# Staphylococcus aureus SAOUHSC_01455 (Dynamin N-terminal domain-containing protein) [Q2FYJ0]

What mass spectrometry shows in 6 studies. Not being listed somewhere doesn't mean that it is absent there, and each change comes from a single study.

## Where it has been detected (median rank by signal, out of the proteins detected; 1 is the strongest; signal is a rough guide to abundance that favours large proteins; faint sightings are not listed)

- cultured cells  #650 of 1500 (5 studies, 340 to 960)

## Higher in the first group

- Staphylococcus aureus USA300 JE2 strains grown in Mueller-Hinton broth; monensin-resistant mutant 2 vs susceptible parent strain: 1.3x (n=2)
- Staphylococcus aureus USA300 JE2 strains grown in Mueller-Hinton broth; monensin-resistant mutant 3 vs susceptible parent strain: 1.7x (n=2)